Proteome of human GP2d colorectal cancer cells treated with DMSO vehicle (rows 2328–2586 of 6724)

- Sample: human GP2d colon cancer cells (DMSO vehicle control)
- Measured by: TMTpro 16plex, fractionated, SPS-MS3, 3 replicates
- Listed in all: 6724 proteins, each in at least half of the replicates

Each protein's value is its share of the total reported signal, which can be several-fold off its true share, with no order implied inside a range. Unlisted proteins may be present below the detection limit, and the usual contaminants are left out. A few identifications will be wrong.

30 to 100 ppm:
Aladin (AAAS); Phosphatidylserine lipase ABHD16A (ABHD16A); 3-ketoacyl-CoA thiolase, peroxisomal (ACAA1); Arf-GAP with coiled-coil, ANK repeat and PH domain-containing protein 2 (ACAP2); Acyl-CoA-binding domain-containing protein 5 (ACBD5); Alpha-centractin (ACTR1A); A-kinase anchor protein 8 (AKAP8); A-kinase anchor protein 8-like (AKAP8L); Chitobiosyldiphosphodolichol beta-mannosyltransferase (ALG1).
Dolichyl-phosphate beta-glucosyltransferase (ALG5); Anaphase-promoting complex subunit 1 (ANAPC1); Methylthioribulose-1-phosphate dehydratase (APIP); DCC-interacting protein 13-alpha (APPL1); Brefeldin A-inhibited guanine nucleotide-exchange protein 1 (ARFGEF1); Brefeldin A-inhibited guanine nucleotide-exchange protein 2 (ARFGEF2); Rho GTPase-activating protein 12 (ARHGAP12); Rho guanine nucleotide exchange factor 2 (ARHGEF2); ADP-ribosylation factor-like protein 6-interacting protein 4 (ARL6IP4).
PRA1 family protein 3 (ARL6IP5); Armadillo repeat-containing protein 1 (ARMC1); Armadillo repeat-containing protein 6 (ARMC6); Splicing regulator ARVCF (ARVCF); Autophagy protein 5 (ATG5); Autophagy-related protein 9A (ATG9A); Renin receptor (ATP6AP2); V-type proton ATPase 116 kDa subunit a 2 (ATP6V0A2); BAG family molecular chaperone regulator 5 (BAG5).
Branched-chain-amino-acid aminotransferase, mitochondrial (BCAT2); Transcription factor BTF3 (BTF3); Mitotic checkpoint serine/threonine-protein kinase BUB1 beta (BUB1B); Protein BUD31 homolog (BUD31); Bystin (BYSL); F-actin-uncapping protein LRRC16A (CARMIL1); Coiled-coil domain-containing protein 86 (CCDC86); Coiled-coil domain-containing protein 90B, mitochondrial (CCDC90B); Phosphatidate cytidylyltransferase 2 (CDS2).
Centrosomal protein of 55 kDa (CEP55); Centrin-2 (CETN2); Cingulin (CGN); Chromatin assembly factor 1 subunit B (CHAF1B); Charged multivesicular body protein 3 (CHMP3); Calcineurin B homologous protein 1 (CHP1); Probable cytosolic iron-sulfur protein assembly protein CIAO1 (CIAO1); Protein CIP2A (CIP2A); Clathrin light chain B (CLTB).
UMP-CMP kinase (CMPK1); CCR4-NOT transcription complex subunit 10 (CNOT10); CCR4-NOT transcription complex subunit 3 (CNOT3); Protein cordon-bleu (COBL); Coatomer subunit gamma-2 (COPG2); Atypical kinase COQ8A, mitochondrial (COQ8A); Casein kinase I isoform alpha (CSNK1A1); CWF19-like protein 1 (CWF19L1); NADH-cytochrome b5 reductase 1 (CYB5R1).
Dystroglycan 1 (DAG1); Lariat debranching enzyme (DBR1); Probable ATP-dependent RNA helicase DDX56 (DDX56); Peroxisomal 2,4-dienoyl-CoA reductase [(3E)-enoyl-CoA-producing] (DECR2); Delta(24)-sterol reductase (DHCR24); Dynein axonemal heavy chain 17 (DNAH17); DnaJ homolog subfamily C member 17 (DNAJC17); tRNA-dihydrouridine(20) synthase [NAD(P)+]-like (DUS2); Nondiscriminating glutamyl-tRNA synthetase EARS2, mitochondrial (EARS2).
Endothelin-converting enzyme 1 (ECE1); Ethylmalonyl-CoA decarboxylase (ECHDC1); Endonuclease/exonuclease/phosphatase family domain-containing protein 1 (EEPD1); Eukaryotic initiation factor 4A-I (EIF4A1); ER membrane protein complex subunit 1 (EMC1); Bis(5'-adenosyl)-triphosphatase ENPP4 (ENPP4); Epidermal growth factor receptor kinase substrate 8-like protein 3 (EPS8L3); Receptor tyrosine-protein kinase erbB-2 (ERBB2); DNA excision repair protein ERCC-6-like (ERCC6L).
Endoplasmic reticulum metallopeptidase 1 (ERMP1); Electron transfer flavoprotein-ubiquinone oxidoreductase, mitochondrial (ETFDH); Exocyst complex component 2 (EXOC2); Exocyst complex component 4 (EXOC4); Exosome complex component RRP40 (EXOSC3); FAS-associated factor 2 (FAF2); Oxaloacetate tautomerase FAHD2A, mitochondrial (FAHD2A/FAHD2B); Protein FAM114A2 (FAM114A2); Protein FAM83B (FAM83B).
Fanconi anemia group D2 protein (FANCD2); F-BAR domain only protein 2 (FCHO2); Alpha-ketoglutarate-dependent dioxygenase FTO (FTO); RNA-binding protein FXR1 (FXR1); UAP56-interacting factor (FYTTD1); Polypeptide N-acetylgalactosaminyltransferase 3 (GALNT3); Grancalcin (GCA); Glutamate--cysteine ligase catalytic subunit (GCLC); Guanine nucleotide-binding protein subunit beta-like protein 1 (GNB1L).
Guanine nucleotide-binding protein-like 3-like protein (GNL3L); Dihydroxyacetone phosphate acyltransferase (GNPAT); GRIP1-associated protein 1 (GRIPAP1); G protein-coupled receptor kinase 6 (GRK6); Gasdermin-B (GSDMB); Transcription initiation factor IIB (GTF2B); General transcription factor IIH subunit 2-like protein (GTF2H2C/GTF2H2); Guanylate kinase (GUK1); Hydroxyacylglutathione hydrolase, mitochondrial (HAGH).
Heme-binding protein 1 (HEBP1); E3 ubiquitin-protein ligase HECTD3 (HECTD3); Huntingtin-interacting protein 1 (HIP1); Heat shock 70 kDa protein 12A (HSPA12A); Heat shock protein 105 kDa (HSPH1); Interferon-induced transmembrane protein 3 (IFITM3/IFITM2/IFITM1); Integrator complex subunit 11 (INTS11); Iron-sulfur cluster assembly enzyme ISCU (ISCU); Interferon-stimulated 20 kDa exonuclease-like 2 (ISG20L2).
Pre-mRNA-splicing factor ISY1 homolog (ISY1); Influenza virus NS1A-binding protein (IVNS1ABP); Kelch-like ECH-associated protein 1 (KEAP1); Kinesin-like protein KIF2A (KIF2A); KIF-binding protein (KIFBP); GTPase KRas (KRAS); LINE-1 retrotransposable element ORF1 protein (L1RE1); Lysosome-associated membrane glycoprotein 1 (LAMP1); LanC-like protein 2 (LANCL2).
Lysosomal acid lipase/cholesteryl ester hydrolase (LIPA); Endoplasmic reticulum junction formation protein lunapark (LNPK); U6 snRNA-associated Sm-like protein LSm4 (LSM4); U6 snRNA-associated Sm-like protein LSm8 (LSM8); Protein MAK16 homolog (MAK16); Microtubule-associated protein 1S (MAP1S); Mediator of RNA polymerase II transcription subunit 1 (MED1); Mitofusin-1 (MFN1); Malonyl-CoA decarboxylase, mitochondrial (MLYCD).
Large ribosomal subunit protein bL35m (MRPL35); Large ribosomal subunit protein mL53 (MRPL53); Small ribosomal subunit protein uS12m (MRPS12); Small ribosomal subunit protein mS27 (MRPS27); Small ribosomal subunit protein mS34 (MRPS34); Mitochondrial carrier homolog 2 (MTCH2); Myotrophin (MTPN); Metaxin-1 (MTX1); Multivesicular body subunit 12A (MVB12A).
Mevalonate kinase (MVK); Myosin regulatory light chain 12B (MYL12B/MYL12A); Unconventional myosin-Vc (MYO5C); Nuclear cap-binding protein subunit 3 (NCBP3); Protein arginine methyltransferase NDUFAF7, mitochondrial (NDUFAF7); Nebulin (NEB); Negative elongation factor C/D (NELFCD); Negative elongation factor E (NELFE); Neuroguidin (NGDN).
Na(+)/H(+) exchange regulatory cofactor NHE-RF2 (NHERF2); Probable aminopeptidase NPEPL1 (NPEPL1); Nuclear speckle splicing regulatory protein 1 (NSRP1); 5'-nucleotidase domain-containing protein 3 (NT5DC3); NEDD8 ultimate buster 1 (NUB1); Nuclear transport factor 2 (NUTF2); Nuclear valosin-containing protein-like (NVL); Polyadenylate-binding protein 2 (PABPN1); 3-phosphoinositide-dependent protein kinase 1 (PDPK1/PDPK2P).
Peroxisomal membrane protein PEX14 (PEX14); Prefoldin subunit 5 (PFDN5); PHD finger protein 14 (PHF14); Phosphorylase b kinase regulatory subunit alpha, skeletal muscle isoform (PHKA1); Phosphatidylinositol-binding clathrin assembly protein (PICALM); GPI-anchor transamidase component PIGS (PIGS); Pleckstrin homology domain-containing family G member 3 (PLEKHG3); Perilipin-4 (PLIN4); Serine/threonine-protein kinase PLK1 (PLK1).
DNA polymerase delta subunit 3 (POLD3); DNA-directed RNA polymerase III subunit RPC1 (POLR3A); DNA-directed RNA polymerase, mitochondrial (POLRMT); Serum paraoxonase/arylesterase 2 (PON2); Liprin-beta-2 (PPFIBP2); Serine/threonine-protein phosphatase 4 catalytic subunit (PPP4C); Proteasome subunit beta type-7 (PSMB7); Pseudouridine-5'-phosphatase (PUDP); Ras-related protein Rab-35 (RAB35).
Double-strand-break repair protein rad21 homolog (RAD21); RNA-binding protein 3 (RBM3); Regulator of microtubule dynamics protein 3 (RMDN3); Protein XRP2 (RP2); Ribosomal protein L10 (RPL10); Large ribosomal subunit protein eL36 (RPL36); Regulation of nuclear pre-mRNA domain-containing protein 1A (RPRD1A); Small ribosomal subunit protein uS19 (RPS15); Ribosomal RNA-processing protein 8 (RRP8).
Lysine-specific demethylase RSBN1L (RSBN1L); Rhotekin (RTKN); Protein S100-A14 (S100A14); Protein S100-A4 (S100A4); SR-related and CTD-associated factor 4 (SCAF4); Selenocysteine lyase (SCLY); Secernin-2 (SCRN2); Serine dehydratase-like (SDSL); Protein transport protein Sec61 subunit alpha isoform 1 (SEC61A1/SEC61A2).
Actin-histidine N-methyltransferase (SETD3); SH3 domain-binding protein 4 (SH3BP4); Endophilin-B1 (SH3GLB1); NAD-dependent protein deacetylase sirtuin-1 (SIRT1); Monocarboxylate transporter 1 (SLC16A1); Solute carrier family 25 member 32 (SLC25A32); Kanadaptin (SLC4A1AP); Pre-mRNA-splicing factor SLU7 (SLU7); Acid sphingomyelinase-like phosphodiesterase 3b (SMPDL3B).
Beta-1-syntrophin (SNTB1); Snurportin-1 (SNUPN); Sorting nexin-12 (SNX12); Splicing regulatory glutamine/lysine-rich protein 1 (SREK1); Serine/arginine-rich splicing factor 6 (SRSF6); Striatin-3 (STRN3); SURP and G-patch domain-containing protein 2 (SUGP2); Sulfotransferase 1A3 (SULT1A3/SULT1A4); Small ubiquitin-related modifier 1 (SUMO1).
Tyrosine-protein kinase SYK (SYK); Phosphatidate cytidylyltransferase, mitochondrial (TAMM41); Serine/threonine-protein kinase TAO3 (TAOK3); Deoxyribonuclease TATDN1 (TATDN1); Dimethyladenosine transferase 1, mitochondrial (TFB1M); Tuftelin-interacting protein 11 (TFIP11); THO complex subunit 1 (THOC1); Cytotoxic granule associated RNA binding protein TIA1 (TIA1); Fructose-2,6-bisphosphatase TIGAR (TIGAR).
Transmembrane emp24 domain-containing protein 1 (TMED1); Transmembrane emp24 domain-containing protein 7 (TMED7); Transmembrane protein 11, mitochondrial (TMEM11); Transmembrane protein 201 (TMEM201); Transmembrane protein 33 (TMEM33); Target of EGR1 protein 1 (TOE1); Torsin-3A (TOR3A); EKC/KEOPS complex subunit TP53RK (TP53RK); Tumor protein p63-regulated gene 1-like protein (TPRG1L).
Trafficking protein particle complex subunit 8 (TRAPPC8); Tripartite motif-containing protein 26 (TRIM26); tRNA (guanine(37)-N(1))-methyltransferase (TRMT5); tRNA (adenine(58)-N(1))-methyltransferase non-catalytic subunit TRM6 (TRMT6); tRNA (adenine(58)-N(1))-methyltransferase catalytic subunit TRMT61A (TRMT61A); Tetraspanin-15 (TSPAN15); Tetraspanin-6 (TSPAN6); Tetratricopeptide repeat protein 17 (TTC17); Ubiquitin-associated protein 2 (UBAP2).
Ubiquitin conjugation factor E4 B (UBE4B); Ubiquitin domain-containing protein UBFD1 (UBFD1); Ubiquitin-like domain-containing CTD phosphatase 1 (UBLCP1); Ubiquilin-4 (UBQLN4); E3 ubiquitin-protein ligase UBR1 (UBR1); E3 ubiquitin-protein ligase UBR5 (UBR5); UBX domain-containing protein 4 (UBXN4); UDP-glucuronosyltransferase 2B17 (UGT2B17); Uridine phosphorylase 1 (UPP1).
Ubiquinol-cytochrome c reductase complex assembly factor 2 (UQCC2); Ubiquitin carboxyl-terminal hydrolase 48 (USP48); U3 small nucleolar RNA-associated protein 25 homolog (UTP25); Protein VAC14 homolog (VAC14); Guanine nucleotide exchange factor VAV2 (VAV2); Deubiquitinating protein VCPIP1 (VCPIP1); Vacuolar protein sorting-associated protein 33B (VPS33B); Vacuolar protein sorting-associated protein 37B (VPS37B); tRNA (guanine-N(7)-)-methyltransferase non-catalytic subunit WDR4 (WDR4).
Xyloside xylosyltransferase 1 (XXYLT1); Xylulose kinase (XYLB); YTH domain-containing family protein 3 (YTHDF3); Transcriptional repressor protein YY1 (YY1); Zinc finger C3HC-type protein 1 (ZC3HC1); E3 ubiquitin-protein ligase ZNF598 (ZNF598); Zinc finger Ran-binding domain-containing protein 2 (ZRANB2).